# N-Acetylglucosamine

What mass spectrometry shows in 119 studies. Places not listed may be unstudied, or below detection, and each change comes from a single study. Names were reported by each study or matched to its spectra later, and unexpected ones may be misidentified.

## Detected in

- liver (Mus musculus)  6 studies
- blood plasma (Homo sapiens)  5 studies
- feces (Homo sapiens)  5 studies
- urine (Homo sapiens)  4 studies
- blood plasma (Mus musculus)  4 studies
- feces (Mus musculus)  4 studies
- cecal contents (Mus musculus)  4 studies
- blood serum (Mus musculus)  4 studies
- lung (Mus musculus)  3 studies
- kidney (Mus musculus)  3 studies
- spleen (Mus musculus)  3 studies
- liver (Homo sapiens)  2 studies
- saliva (Homo sapiens)  2 studies
- cecum (Mus musculus)  2 studies
- frontal cortex (Mus musculus)  2 studies
- infected red blood cells (Plasmodium falciparum with Homo sapiens)  2 studies
- cultured cells (Saccharomyces cerevisiae)  2 studies
- feces (microbial community with Mus musculus)  2 studies
- eggs (Aedes albopictus)  1 study
- cultured cells (Bacillus subtilis)  1 study
- cultured cells (Beauveria bassiana)  1 study
- whole animal (Caenorhabditis elegans)  1 study
- whole worm (Caenorhabditis elegans)  1 study
- feces (Canis lupus familiaris)  1 study
- milk (Capra hircus)  1 study
- mother bulb (Corydalis yanhusuo)  1 study
- son bulb (Corydalis yanhusuo)  1 study
- brain (Danio rerio)  1 study
- eye (Danio rerio)  1 study
- fin (Danio rerio)  1 study
- heart (Danio rerio)  1 study
- intestine (Danio rerio)  1 study
- liver (Danio rerio)  1 study
- muscle (Danio rerio)  1 study
- blood serum (Danio rerio)  1 study
- larva (Drosophila melanogaster)  1 study
- larva (Duponchelia fovealis)  1 study
- larva (Duponchelia fovealis with Beauveria bassiana)  1 study
- fruit (Eriobotrya japonica)  1 study
- cultured cells (Escherichia coli)  1 study
- meconium (Homo sapiens)  1 study
- sputum (Homo sapiens)  1 study
- prostate (Homo sapiens)  1 study
- breast milk (Homo sapiens)  1 study
- red blood cells (Homo sapiens)  1 study
- intestinal lumen (Homo sapiens)  1 study
- stool (Homo sapiens)  1 study
- A549 cells (Homo sapiens)  1 study
- A549 cells (Homo sapiens with Rickettsia parkeri)  1 study
- rectal tumor (Homo sapiens)  1 study
- primary tumor (Homo sapiens)  1 study
- metastatic tumor (Homo sapiens)  1 study
- JHOC-5 cells (Homo sapiens)  1 study
- blood serum (Homo sapiens)  1 study
- U2OS cells (Homo sapiens)  1 study
- lung tumor (Homo sapiens)  1 study
- MIA PaCa-2 cells (Homo sapiens)  1 study
- SEM cells (Homo sapiens)  1 study
- neural progenitor cells (Homo sapiens)  1 study
- pupa (Megachile rotundata)  1 study
- gut (Mus musculus)  1 study
- bone marrow (Mus musculus)  1 study
- hindbrain (Mus musculus)  1 study
- feces (Mus musculus with Bacteroides acidifaciens)  1 study
- feces (Mus musculus with Clostridia)  1 study
- feces (Mus musculus with Escherichia coli)  1 study
- glioblastoma neurospheres (Mus musculus)  1 study
- quadriceps muscle (Mus musculus)  1 study
- soleus muscle (Mus musculus)  1 study
- kidney cortex (Mus musculus)  1 study
- cecal contents (Mus musculus with Bacteroides thetaiotaomicron)  1 study
- cecal contents (Mus musculus with Clostridium sporogenes)  1 study
- feces (Mus musculus with Bacteroides thetaiotaomicron)  1 study
- feces (Mus musculus with Clostridium sporogenes)  1 study
- blood serum (Mus musculus with Citrobacter portucalensis)  1 study
- urine (Mus musculus with Anaerostipes sp.)  1 study
- urine (Mus musculus with Citrobacter portucalensis)  1 study
- colon (Mus musculus)  1 study
- skeletal muscle (tibialis anterior) (Mus musculus)  1 study
- skeletal muscle (upper arm) (Mus musculus)  1 study
- 4T1 cells (Mus musculus)  1 study
- hematopoietic stem and progenitor cells (Mus musculus)  1 study
- tumor-infiltrating neutrophils (Mus musculus)  1 study
- cecum (Mus musculus with microbial community)  1 study
- Fh1fl/fl cells (Mus musculus)  1 study
- Fh1-/- cells (Mus musculus)  1 study
- heart ventricle (Mus musculus)  1 study
- skeletal muscle (Mus musculus)  1 study
- subcutaneous adipose tissue (Mus musculus)  1 study
- CD8+ T cells (Mus musculus)  1 study
- lung airways (Mus musculus)  1 study
- urine (Mus musculus)  1 study
- cecal contents (Mus musculus with Eggerthella lenta)  1 study
- large intestine contents (Mus musculus)  1 study
- large intestine contents (Mus musculus with Eggerthella lenta)  1 study
- small intestine contents (Mus musculus)  1 study
- small intestine contents (Mus musculus with Eggerthella lenta)  1 study
- white adipose tissue (Mus musculus)  1 study
- amygdala (Mus musculus)  1 study
- hippocampus (Mus musculus)  1 study
- feces (Mus musculus with Limosilactobacillus reuteri)  1 study
- 3T3-L1 cells (Mus musculus)  1 study
- leaf (Nicotiana tabacum)  1 study
- leaf (Nicotiana tabacum with Cucumber mosaic virus)  1 study
- caryopsis (Oryza sativa)  1 study
- grain (Oryza sativa)  1 study
- leaf (Panicum maximum)  1 study
- amniotic fluid (Rattus norvegicus)  1 study
- cerebrospinal fluid (Rattus norvegicus)  1 study
- cerebral cortex (Rattus norvegicus)  1 study
- bone mesenchymal stem cells (Rattus norvegicus)  1 study
- root (Solanum lycopersicum)  1 study
- seedling (Solanum lycopersicum)  1 study
- blood plasma (Tamiasciurus hudsonicus)  1 study
- root (Thesium chinense)  1 study
- haustorium (Thesium chinense)  1 study
- cultured cells (Trypanosoma brucei brucei)  1 study
- gut (microbial community with Mus musculus)  1 study
- small intestine contents (microbial community with Mus musculus)  1 study
- cecal contents (microbial community with Mus musculus)  1 study
- coastal seawater (microbial community)  1 study
- small intestine lumen (microbial community with Homo sapiens)  1 study
- stool (microbial community with Homo sapiens)  1 study
- feces (microbial community with Homo sapiens)  1 study
- seawater (microbial community)  1 study
- sea ice (microbial community)  1 study
- cultured cells (microbial community)  1 study

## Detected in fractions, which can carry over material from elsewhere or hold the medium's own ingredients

- egg, polar extract (Apis mellifera)  1 study
- cultured cells, culture medium (Calothrix sp.)  1 study
- cultured cells, culture medium (Chlorogloeopsis fritschii)  1 study
- cultured cells, culture medium (Eggerthella lenta)  1 study
- cultured cells, culture medium (Oscillatoria acuminata)  1 study
- cultured cells, culture medium (Synechocystis sp.)  1 study
- cultured cells, culture medium (Tolypothrix tenuis)  1 study
- reactor water, culture medium (microbial community)  1 study

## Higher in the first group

- febrile malaria in transmission season vs asymptomatic infection at end of dry season [blood plasma of Malian individuals infected with Plasmodium falciparum]: 1.6× (n=12)
- cecal ligation and puncture vs sham surgery, both gavaged with 13C-serine [serum of adult mice after cecal ligation and puncture vs serum of adult mice after sham surgery]: 4.5× (n=4)
- DSS colitis (1.5% DSS for 5 days) vs control [cecal contents of C57BL/6 mice]: 2.9× (n=5)
- Bacteroides thetaiotaomicron mono-colonization vs germ-free [cecal contents of adult male Swiss Webster mice]: 20× (n=4)
- Clostridium sporogenes mono-colonization vs germ-free [cecal contents of adult male Swiss Webster mice]: 28× (n=4)
- SPF microbiota colonization vs germ-free [cecum content of 12-week-old mice]: 2× (n=7)
- 37 °C vs 30 °C growth temperature [co-culture of Lentilactobacillus kefiri and Lactobacillus kefiranofaciens cells grown in MRS medium]: 3× (n=10)
- 0.15 mM MnCl2 for 60 min vs untreated, yqgC sodA deletion [Bacillus subtilis CU1065 cells grown in LB]: 7.1× (n=3)
- ceftolozane/tazobactam 4.5 g/day vs untreated, at 47 h [culture supernatant of Pseudomonas aeruginosa CW41 in a hollow-fiber infection model]: 1.5× (n=3)
- ceftolozane/tazobactam 9 g/day vs untreated, at 47 h [culture supernatant of Pseudomonas aeruginosa CW41 in a hollow-fiber infection model]: 1.6× (n=3)
- early stage ESCC tumour vs normal tissue [esophageal mucosa tissue from people with or without esophageal squamous cell carcinoma]: 2× (n=16)
- Bacteroides thetaiotaomicron mono-colonization vs germ-free [feces of adult male Swiss Webster mice]: 32× (n=4)
- Clostridium sporogenes mono-colonization vs germ-free [feces of adult male Swiss Webster mice]: 24× (n=4)
- 2-deoxyglucose vs saline [frontal cortex of mice]: 1.8× (n=5)
- CHCHD10 S55L mutant vs wild type at 125 days [heart tissue of mice]: 2.4× (n=6)
- CHCHD10 S55L mutant vs wild type at 225 days [heart tissue of mice]: 3.6× (n=5)
- prenatal rapamycin vs vehicle in Tsc1 knockout [kidneys of newborn (P0) mice]: 1.5× (n=5)
- maturity period vs expansion period [son bulbs of field-grown Corydalis yanhusuo]: 2.3× (n=3)
- 9 Gy irradiation vs not irradiated, both saline-infused [spleen of mice]: 1.7× (n=4)

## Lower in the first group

- MDI differentiation day 2 vs undifferentiated [mouse 3T3-L1 cells]: 1.6× (n=3)
- MDI differentiation day 4 vs undifferentiated [mouse 3T3-L1 cells]: quantified only in Day 0 (n=3)
- MDI differentiation day 8 vs undifferentiated [mouse 3T3-L1 cells]: quantified only in Day 0 (n=3)
- germ-free vs conventional microbiota, at ZT17 [amygdala of adult male mice]: 1.5× (n=8)
- GOT1 knockout vs wild type, activated for 24 h [OT-I CD8+ T cells from mouse spleen and lymph nodes, activated in culture with anti-CD3 and anti-CD28]: 1.6× (n=3)
- 14SM colonization vs germ-free, both on fiber-rich diet [cecal contents of BALB/c mice colonized with a 14-member synthetic human gut microbiota vs cecal contents of germ-free BALB/c mice]: 1.6× (n=4)
- Bacteroides acidifaciens colonization vs germ-free [feces of germ-free C57BL/6 mice]: 3.5× (n=4)
- Escherichia coli colonization vs germ-free [feces of germ-free C57BL/6 mice]: 5.6× (n=3)
- high-cellulose purified diet with 1.9% inulin vs low-fiber purified diet, both with anti-PD-1 [feces of female C57BL/6J mice bearing subcutaneous tumors]: 1.6× (n=6)
- high-cellulose purified diet with 8% inulin vs low-fiber purified diet, both with anti-PD-1 [feces of female C57BL/6J mice bearing subcutaneous tumors]: 1.6× (n=6)
- mutant IDH1 (NPAI) vs NPA [neurosphere cultures of primary glioblastoma cells from mice]: 2× (n=4)
- P. falciparum-infected vs uninfected red blood cells, both untreated [magnetically purified Plasmodium falciparum 3D7 trophozoite-infected human red blood cells vs uninfected human red blood cells]: 17× (n=3, technical repeats)
- nephron progenitor Tsc1 knockout vs wild type, both vehicle [kidneys of newborn (P0) mice]: 2.1× (n=7)
- high-fat diet vs chow diet [liver of adult male C57BL/6 mice]: 2.9× (n=4)

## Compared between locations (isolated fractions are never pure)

- sea-ice meltwater vs seawater [particulate matter from sea-ice meltwater near Palmer Station, western Antarctic Peninsula vs particulate matter from surface seawater near Palmer Station, western Antarctic Peninsula]: 5.9× lower (n=3)
- son bulb vs mother bulb, expansion period [Corydalis yanhusuo]: 2.2× lower (n=3)